Clip1, CAP-Gly domain-containing linker protein 1, Mus musculus (entries 1 to 205 of 411)

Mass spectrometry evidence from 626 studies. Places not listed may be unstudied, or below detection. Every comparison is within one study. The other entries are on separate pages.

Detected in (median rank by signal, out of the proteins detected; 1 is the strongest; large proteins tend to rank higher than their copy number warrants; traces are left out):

MIN6 cells	#110 of 8300 (1 study)
Th17 cells	#170 of 6000 (1 study)
diaphragm	#170 of 6100 (1 study)
B16-F10 cells	#190 of 7400 (1 study)
ML-1 cells	#190 of 7000 (1 study)
MH22a cells	#240 of 6300 (1 study)
quadriceps muscle	#190 of 3100 (3 studies, 180 to 280)
liver sinusoidal endothelial cells	#290 of 6500 (1 study)
lung fibroblasts	#320 of 7100 (1 study)
thalamus	#360 of 8800 (1 study)
B16 cells	#300 of 5600 (1 study)
muscle	#300 of 3500 (3 studies, 130 to 510)
blood myeloid cells	#400 of 6000 (1 study)
glomeruli	#540 of 9700 (1 study)
E0771 cells	#420 of 6000 (1 study)
embryo head	#470 of 7400 (1 study)
rectus femoris muscle	#300 of 2700 (1 study)
lymph node T cells	#530 of 7000 (1 study)
cardiomyocytes	#420 of 3900 (2 studies, 250 to 590)
N9 microglia	#580 of 6300 (1 study)
liver endothelial cells	#490 of 4100 (1 study)
muscle-tendon junction	#470 of 3400 (1 study)
prefrontal cortex	#620 of 5600 (4 studies, 410 to 1700)
alveolar type 2 cells	#520 of 3700 (1 study)
Th2 cells	#730 of 7200 (2 studies, 590 to 870)
cortical neurons (Mus musculus with West Nile virus)	#600 of 4800 (1 study)
spermatocytes	#740 of 7000 (1 study)
skeletal muscle	#540 of 3300 (15 studies, middle half 260 to 1000)
cultured hippocampal neurons	#630 of 4400 (1 study)
LLC cells	#730 of 5500 (1 study)
heart infarct border zone	#550 of 2900 (1 study)
lung neutrophils	#650 of 4000 (2 studies, 350 to 940)
heart left ventricle	#480 of 2200 (6 studies, 230 to 1400)
sublingual gland	#640 of 3900 (1 study)
podocytes	#770 of 5500 (2 studies, 640 to 900)
soleus muscle	#630 of 3500 (6 studies, 310 to 880)
peritoneal exudate cells	#750 of 4700 (1 study)
bone marrow neutrophils	#700 of 4000 (3 studies, 530 to 940)
colon epithelial cells	#870 of 5800 (4 studies, 790 to 2700)
activated CD4+ T cells	#780 of 4600 (2 studies, 750 to 810)
lung adenocarcinoma cells	#860 of 5500 (1 study)
hepatocytes	#940 of 6600 (3 studies, 780 to 4600)
spinal cord macrophages	#1100 of 8400 (1 study)
gastrocnemius muscle	#640 of 3100 (6 studies, 250 to 1300)
intestinal crypts	#740 of 4100 (1 study)
primary neurons	#1100 of 9200 (1 study)
forebrain	#850 of 4700 (2 studies, 460 to 1200)
submandibular gland	#780 of 3900 (1 study)
MPC3 cells	#630 of 2500 (1 study)
MutuDC cells	#1000 of 6400 (1 study)
glomerular endothelial cells	#810 of 4000 (1 study)
lung	#990 of 5700 (18 studies, middle half 720 to 1500)
heart	#780 of 3500 (34 studies, middle half 510 to 1000)
peritoneal mast cells	#910 of 4700 (1 study)
corpus callosum	#950 of 5100 (2 studies, 770 to 1100)
left atrium	#980 of 5300 (2 studies, 680 to 1300)
extensor digitorum longus muscle	#790 of 3400 (2 studies, 430 to 1100)
cortical astrocytes	#1100 of 6500 (1 study)
right atrium	#1000 of 5500 (2 studies, 640 to 1400)
pancreatic islets	#1100 of 5900 (5 studies, 540 to 2700)
flexor digitorum brevis muscle	#570 of 1700 (1 study)
CLU177 cells	#920 of 4100 (1 study)
blood progenitor cells	#1300 of 8300 (1 study)
synovial fluid cells	#830 of 3100 (1 study)
pancreatic cancer cells	#1300 of 7100 (1 study)
hepatoma cells	#1400 of 8600 (1 study)
cardiac endothelial cells	#720 of 2100 (1 study)
activated splenocytes	#1100 of 5000 (1 study)
triceps brachii muscle	#700 of 2000 (1 study)
Purkinje cells	#810 of 2600 (1 study)
posterior presomitic mesoderm	#1400 of 7400 (1 study)
paw skin	#1300 of 6900 (2 studies, 1300 to 1400)
brain	#1000 of 4400 (42 studies, middle half 530 to 1800)
mesangial cells	#950 of 3500 (1 study)
medial prefrontal cortex	#790 of 2400 (1 study)
naive CD4+ T cells	#960 of 3500 (4 studies, 300 to 1500)
reticulocytes	#810 of 2500 (1 study)
kidney glomerulus	#1500 of 8800 (1 study)
bone marrow inflammatory monocytes	#1400 of 6700 (1 study)
naive CD8+ T cells	#1200 of 4700 (2 studies, 1100 to 1200)
RAW264.7 cells	#1200 of 5100 (4 studies, 110 to 2700)
left ventricle	#1200 of 4700 (6 studies, 260 to 1600)
circle of Willis	#1100 of 4000 (1 study)
bone marrow-derived macrophages	#1300 of 5600 (10 studies, middle half 840 to 1800)
kidney medullary cells	#1100 of 4200 (1 study)
cerebral cortex	#1200 of 4500 (15 studies, middle half 800 to 1900)
mast cells	#1400 of 6600 (1 study)
tendon	#1100 of 3600 (1 study)
mIMCD-3 cells	#1300 of 5100 (2 studies, 960 to 1600)
TtT/GF cells	#800 of 2000 (1 study)
calvarial osteoblasts	#1300 of 4800 (1 study)
cortical neurons	#1300 of 5500 (7 studies, 100 to 2700)
thoracic aorta	#1600 of 7900 (1 study)
right ventricle	#1300 of 4800 (4 studies, 530 to 1500)
neocortex	#1300 of 5100 (1 study)
cortex	#1200 of 4200 (3 studies, 1200 to 3700)
cytotoxic T cells	#1500 of 6600 (5 studies, 1500 to 2100)
CD4+ T cells	#1500 of 6600 (8 studies, middle half 1200 to 1700)
olfactory bulb	#1400 of 5200 (2 studies, 1200 to 1500)
NSC-34 cells	#1500 of 6300 (1 study)
visceral adipose tissue	#1500 of 6300 (2 studies)
spleen T cells	#1100 of 3300 (1 study)
tibialis anterior muscle	#840 of 2000 (3 studies, 740 to 1300)
subcutaneous adipose tissue	#1500 of 6200 (2 studies)
MEF cells	#1400 of 5100 (1 study)
RAW264.7 cells (Mus musculus with Streptococcus suis)	#1000 of 2800 (1 study)
iKras PDAC cells	#1400 of 5100 (1 study)
NIH-3T3 cells	#1400 of 5300 (6 studies, 50 to 1800)
anterior presomitic mesoderm	#1700 of 7500 (1 study)
Hepa 1-6 cells	#1700 of 7800 (1 study)
Hoxb8-derived macrophages	#1300 of 4300 (1 study)
abscess interface (Mus musculus with Staphylococcus aureus)	#930 of 2200 (1 study)
induced regulatory T cells	#1200 of 3800 (1 study)
preosteoclasts	#1500 of 5600 (1 study)
stomach	#1800 of 7700 (3 studies, 1400 to 3000)
bone marrow	#1600 of 6200 (3 studies, 1500 to 2200)
frontal cortex	#1500 of 5400 (2 studies, 1400 to 1500)
hypothalamus	#1600 of 6000 (5 studies, 1200 to 1700)
somites	#1700 of 7500 (1 study)
brain endothelial cells	#1300 of 4300 (5 studies, 970 to 2200)
hippocampus	#1300 of 4300 (37 studies, middle half 790 to 2000)
neuroblastoma tumor	#1800 of 8200 (2 studies, 1800 to 1900)
blood basophils	#1200 of 3700 (1 study)
pericytes	#1500 of 5000 (1 study)
femur	#1600 of 6200 (1 study)
microglia	#1600 of 6100 (8 studies, middle half 1000 to 2200)
mixed forebrain culture	#1200 of 3300 (1 study)
T cells	#1600 of 6100 (3 studies, 1200 to 2600)
glomerulus	#1500 of 5100 (4 studies, 950 to 1700)
hippocampal CA pyramidal cell layer	#1300 of 3800 (1 study)
fibroblasts	#1700 of 6400 (2 studies, 1100 to 2300)
epididymal white adipose tissue	#1500 of 4800 (5 studies, 840 to 3400)
head	#1600 of 5800 (1 study)
C2C12 myoblasts	#880 of 1700 (1 study)
LM3 cells	#1600 of 5800 (1 study)
striatum	#1600 of 5700 (7 studies, 260 to 2400)
embryonic fibroblasts	#1700 of 6400 (21 studies, middle half 570 to 2300)
large intestine	#1900 of 7300 (1 study)
type II pneumocytes	#890 of 1600 (1 study)
kidney abscess (Mus musculus with Staphylococcus aureus)	#1000 of 2100 (1 study)
T-cell blasts	#1400 of 4100 (1 study)
AML cells	#1700 of 5600 (1 study)
mini-oocytes	#1800 of 6000 (1 study)
IMG microglial cells	#2000 of 7700 (2 studies, 1900 to 2100)
midbrain	#1600 of 5100 (1 study)
retina	#1600 of 4600 (8 studies, middle half 610 to 2800)
CD8+ T cells	#1900 of 6600 (13 studies, middle half 1200 to 2300)
lineage-negative bone marrow cells	#1500 of 4000 (1 study)
bEnd.3 cells	#1700 of 5300 (2 studies, 880 to 2600)
calvaria	#1600 of 4600 (1 study)
cortico-hippocampal neurons	#1500 of 3800 (1 study)
pancreas	#2000 of 7000 (3 studies, 230 to 2400)
pelvis	#1900 of 6100 (1 study)
mammary xenograft tumor (Homo sapiens with Mus musculus)	#2200 of 8100 (1 study)
aorta	#1500 of 4000 (4 studies, 910 to 2100)
spermatogonia	#1900 of 5900 (2 studies, 1700 to 2100)
ventral tegmental area	#1400 of 3200 (1 study)
adipose tissue	#2000 of 6500 (1 study)
natural killer cells	#1700 of 4600 (2 studies, 1100 to 2200)
gonadal adipose tissue	#2000 of 6400 (1 study)
cerebellum	#1800 of 5500 (9 studies, middle half 1600 to 2300)
hippocampal neurons	#2200 of 8000 (1 study)
lacrimal gland	#950 of 1500 (1 study)
aortic arch	#1100 of 1900 (2 studies, 700 to 1500)
RIL-175 cells	#1100 of 1900 (1 study)
liver	#1800 of 5400 (59 studies, middle half 1200 to 2600)
skeletal muscle fibers	#1100 of 1800 (1 study)
cortical GFP-negative cells	#1600 of 3900 (2 studies, 1000 to 2200)
testis	#2000 of 5900 (7 studies, 420 to 3700)
tenocytes	#2000 of 6200 (1 study)
mammary tumor cells	#1300 of 2700 (1 study)
forearm bone	#2100 of 6400 (1 study)
spleen	#2100 of 6600 (11 studies, middle half 1200 to 3300)
preCFU-E bone marrow progenitors	#1800 of 4400 (1 study)
lung tumor-derived cells	#1100 of 1800 (1 study)
C2C12 cells	#2300 of 7200 (1 study)
colon epithelium (Mus musculus with Citrobacter rodentium)	#2200 of 6300 (1 study)
ovary	#2300 of 6900 (2 studies, 1000 to 3500)
distal colon	#2100 of 6000 (1 study)
proximal colon	#2100 of 5900 (1 study)
dentate gyrus granule cell layer	#1700 of 3700 (1 study)
kidney	#2100 of 5800 (18 studies, middle half 1700 to 3300)
B cells	#2200 of 6000 (3 studies, 660 to 2700)
Paneth cells (Mus musculus with Salmonella enterica)	#1900 of 4600 (1 study)
nucleus accumbens	#2100 of 5400 (1 study)
BMA3.1A7 cells	#2100 of 5500 (1 study)
γδT17 cells	#2200 of 6100 (1 study)
small intestine epithelium	#2000 of 4900 (1 study)
activated B cells	#2500 of 7800 (2 studies, 2100 to 2900)
dentate gyrus	#1800 of 3800 (2 studies, 1500 to 2000)
macrophages	#2100 of 5500 (2 studies, 1900 to 2400)
Pfa1 cells	#1800 of 4100 (1 study)
KPK cells	#1700 of 3700 (1 study)
saliva	#1500 of 2700 (1 study)
small cell lung cancer cells	#2200 of 5700 (1 study)
skin fibroblasts	#2100 of 5400 (1 study)
dorsal root ganglion	#2400 of 6600 (2 studies, 1200 to 3500)
NCU10K cells	#1800 of 3600 (1 study)
skin	#1500 of 2600 (4 studies, 1200 to 2400)
round spermatids	#2300 of 6100 (2 studies, 1500 to 3200)
cultured microglia	#2500 of 7000 (1 study)
BV-2 cells	#2300 of 6100 (4 studies, 1700 to 3400)
full-grown oocytes	#1700 of 3200 (2 studies, 1300 to 2100)
Paneth cells	#2000 of 4600 (1 study)
intestine	#2400 of 6000 (4 studies, 1800 to 3700)